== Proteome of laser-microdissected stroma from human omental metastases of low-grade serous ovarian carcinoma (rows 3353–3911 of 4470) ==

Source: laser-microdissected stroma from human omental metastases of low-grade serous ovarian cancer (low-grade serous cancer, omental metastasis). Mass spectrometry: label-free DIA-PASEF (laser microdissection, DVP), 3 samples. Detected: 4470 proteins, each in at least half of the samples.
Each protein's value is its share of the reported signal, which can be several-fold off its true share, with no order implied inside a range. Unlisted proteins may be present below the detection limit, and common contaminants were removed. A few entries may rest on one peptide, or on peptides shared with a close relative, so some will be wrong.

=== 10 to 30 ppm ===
• AAAS
• AAK1
• AASDHPPT
• ABCC1
• ABI2
• ABRAXAS2
• ACSF2
• ACSL3
• ACSS3
• ADA
• AFG2A
• AGTRAP
• AKT1S1
• ALDH3A2
• ALG6
• AMPH
• ANKHD1
• ANKRD44
• AOX1
• AP1S1
• AP3M1
• ARHGAP42
• ARHGEF40
• ARID1A
• ARL2BP
• ARL6IP6
• ARMT1
• ARR3
• ARRB1
• ARSA
• ASAP1
• ASPSCR1
• ASRGL1
• ATG3
• ATRN
• ATXN2
• AUH
• B3GAT3
• B4GALT1
• BCL2L1
• BCL2L13
• BET1
• BICD2
• BNIP1
• BPGM
• BRK1
• C11orf98
• C1QTNF6
• C5AR1
• CA2
• CADPS
• CAMK1D
• CAPN7
• CC2D1A
• CC2D1B
• CCDC183
• CCN1
• CCN2
• CCNK
• CDCP1
• CDH6
• CDK19
• CELF1
• CERCAM
• CERS2
• CERT1
• CFDP1
• CHCHD6
• CHD3
• CHKB
• CHMP4A
• CHN1
• CIAO2B
• CISD1
• CLCN7
• CLIC5
• CLNS1A
• CNOT10
• CNOT2
• CNOT9
• COA3
• COG4
• COMMD3
• COMMD9
• COQ8A
• CORO2B
• COX7B
• CPN1
• CREM
• CRNKL1
• CROCC2
• CRYZL1
• CSMD2
• CSNK1E
• CSTF1
• CTBS
• CTPS1
• CTTNBP2NL
• CUL4A
• CUL7
• CXorf38
• CYP27A1
• CYP51A1
• DARS2
• DAZAP1
• DCAF7
• DCHS1
• DCTN4
• DDI2
• DDX47
• DDX50
• DENND10
• DEPDC5
• DERPC
• DGLUCY
• DHX38
• DIP2C
• DNAJA3
• DNAJB6
• DNAJC1
• DOCK2
• DOCK9
• DPP4
• DPY19L3
• DST
• DTX3L
• DYSF
• ECI1
• EEF1E1
• EFS
• EGFR
• EIF2B2
• EIPR1
• ELF1
• ENG
• ENTPD1
• EOGT
• EPS8
• ERCC4
• ERGIC2
• EXOSC2
• EXOSC5
• FADD
• FAM91A1
• FANCI
• FBXL8
• FCN3
• FEN1
• FETUB
• FLRT2
• FRMPD4
• FUCA1
• GATAD2A
• GCLC
• GEMIN5
• GGA2
• GGCX
• GIT1
• GLIPR1
• GLT8D1
• GLT8D2
• GPHN
• GRWD1
• GSDME
• GTF2B
• GTF2E1
• GULP1
• H1-1
• HEATR1
• HECTD1
• HGH1
• HMCN2
• HMG20A
• HMOX1
• HS2ST1
• HTT
• ICAM3
• IFI35
• IFIT1
• IFT27
• IGF2BP3
• IGKV1-16
• IGKV1-17
• IGKV2-30
• IGLC7
• IGSF8
• IL1RAP
• IMPACT
• INA
• INTS1
• INTS11
• ITGA2
• ITGA6
• ITGB4
• ITIH5
• ITPR1
• ITPR2
• KCMF1
• KCTD21/KCTD1
• KDELR3
• KERA
• KIRREL1
• KRR1
• KRTCAP2
• LACTB2
• LARP7
• LARS2
• LCLAT1
• LENG9
• LPCAT3
• LRRC8A
• LRRFIP1
• LSG1
• LSM4
• LSM7
• LTBP4
• LUC7L3
• LYPLAL1
• MAN1A2
• MAVS
• MCC
• MCCC2
• MCM3
• MEAK7
• MED23
• MEF2D
• MEST
• MFN1
• MGAT2
• MID1
• MIOS
• MMP11
• MMUT
• MON2
• MORF4L2
• MPG
• MRC1
• MROH1
• MRPL11
• MRPL13
• MRPL15
• MRPL21
• MRPL4
• MRPL50
• MRPS23
• MRPS26
• MTOR
• MVD
• MXD3
• MYD88
• MYO5A
• NAA10
• NAA50
• NAGLU
• NARS2
• NBAS
• NBN
• NCBP2
• NCF4
• NCK1
• NDUFA5
• NDUFA8
• NEDD4
• NELFE
• NEMF
• NFIX
• NHSL2
• NLN
• NOC2L
• NOL9
• NRAS
• NRBP1
• NRDC
• NSDHL
• NT5C
• NUDT16L1
• NUDT3
• NUDT4
• NUP210
• NXF1
• OSBPL9
• PAPOLA
• PARP10
• PARVG
• PCDH7
• PCP4
• PDCD11
• PDCD5
• PDPR
• PFDN5
• PHKG2
• PI4K2A
• PIAS2
• PIN4
• PKN2
• PNKP
• POLDIP3
• POLR2H
• PON2
• POP1
• PPOX
• PPP1R8
• PPP3CB
• PPP4C
• PPP4R1
• PPP5C
• PQBP1
• PREPL
• PRKCD
• PRKD1
• PRPF4
• PRUNE1
• PSMF1
• PSPH
• PTCD3
• PTGES2
• PTGR2
• PTPRA
• PTPRF
• PTPRS
• PUS1
• PWP2
• PXDC1
• RAB3GAP1
• RAB3IL1
• RABGAP1
• RAP2A
• RASA4B/RASA4
• RASIP1
• RBBP7
• RBBP9
• RBCK1
• RBKS
• RBM12B
• RBM42
• RBP4
• RBPMS
• RCOR3
• RDH11
• RFC4
• RING1
• RNASEL
• RNASET2
• RNF40
• ROCK1
• RPRD1A
• RPS6KA4
• RRAGC
• RTCA
• RTF1
• RUNX1
• RWDD1
• RYR2
• S100A1
• SAFB2
• SARM1
• SARS2
• SCAF8
• SCRN2
• SERPINB5
• SFN
• SH3BGRL2
• SHANK3
• SHMT1
• SHOC2
• SIN3A
• SIRT2
• SLAIN2
• SLC16A3
• SLC25A46
• SLC2A1
• SMARCA1
• SMARCA2
• SMARCC1
• SMPD1
• SMYD5
• SNAPIN
• SNX8
• SPINT1
• SPTLC1
• SRP9
• SRRM1
• SRSF5
• SS18
• STAG1
• STAM2
• STARD3NL
• STRN3
• STUB1
• STX16
• STX5
• STX8
• STXBP3
• SVEP1
• SYK
• SYNGR1
• SYNJ2
• TAB1
• TBC1D1
• TBC1D17
• TBC1D2
• TBC1D22A
• TBC1D4
• TBC1D5
• TBL3
• TENM4
• TERF2IP
• TGFB2
• THEMIS2
• THOC2
• THOC6
• THUMPD3
• TIMM50
• TJP2
• TMED5
• TMEM65
• TMEM97
• TOR1A
• TRIM26
• TRIP12
• TRIP4
• TSPAN9
• TTC9C
• TUSC3
• TXN2
• TXNRD2
• UBE2E1/UBE2E3/UBE2E2
• UBXN7
• UNC119B
• URB1
• USP10
• USP11
• USP15
• USP8
• VPS35L
• WDR12
• WDR43
• WDR44
• WDR70
• WDR77
• WLS
• XAB2
• XRN1
• YIPF5
• YY2/YY1
• ZC2HC1A
• ZC3HC1
• ZNF326
• ZW10

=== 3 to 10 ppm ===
• ABCC4
• ABR
• ACADS
• ACOX1
• ACTR10
• ALCAM
• AMPD3
• ANXA9
• ARHGEF11
• ARIH1
• ATXN3
• B4GALT5
• BLOC1S3
• BOP1
• BPHL
• C8orf33
• CAPN5
• CASP7
• CD63
• CDK6
• CEACAM8
• CIAO3
• CLIC6
• CLPX
• CMTR1
• COPS8
• CRTC3
• CTDSP1
• CTSA
• DCAF8
• DDA1
• DLG2
• EMC3
• ENDOG
• EXOSC6
• FAM168A
• FAM169A
• FNBP1L
• GBA1
• GFAP
• GOLGA5
• GPN1
• GTF3C2
• HEPH
• HINT2
• HLA-F
• HSPA13
• IFIT3
• IGFBP5
• IGLV3-19
• MAMDC2
• MAOA
• MAP3K6
• MGARP
• MICALL2
• MRPL43
• MRPL9
• MT-ATP6
• MT-ND4
• MTA1
• MTA3
• MUC5B
• NAT1
• NDUFAF4
• NFYB
• NUP58
• PACSIN3
• PALD1
• PALMD
• PCDH10
• PDCL
• PIK3IP1
• PLIN1
• PODNL1
• PPP2R5A
• PRCC
• PRKACB
• PRKACG
• PRXL2A
• PTGS1
• PUM3
• PYM1
• RAB34
• RAD21
• RETSAT
• RIPOR2
• RPIA
• RPL7L1
• SEC61G
• SEPTIN10
• SETMAR
• SLC27A4
• SLC44A1
• SNF8
• SORCS2
• STAG2
• STARD10
• STMN2
• TATDN1
• TBCEL
• TGFBR3
• TGFBRAP1
• TM9SF1
• TONSL
• TPD52
• TUBGCP4
• VPS51
• VPS53
• WDR45B
• ZFYVE16